# PF3D7_1406600, ATP-dependent Clp protease regulatory subunit ClpC, Plasmodium falciparum [Q8IM28]

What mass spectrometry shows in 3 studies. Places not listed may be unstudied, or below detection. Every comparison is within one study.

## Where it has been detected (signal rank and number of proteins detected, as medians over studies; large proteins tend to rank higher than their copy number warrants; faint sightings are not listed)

asexual blood stage (Plasmodium falciparum with Homo sapiens)  no. 1200 of 5900 (1 study)
gametocytes  no. 1700 of 4300 (1 study)
cultured cells  no. 2000 of 3500 (1 study)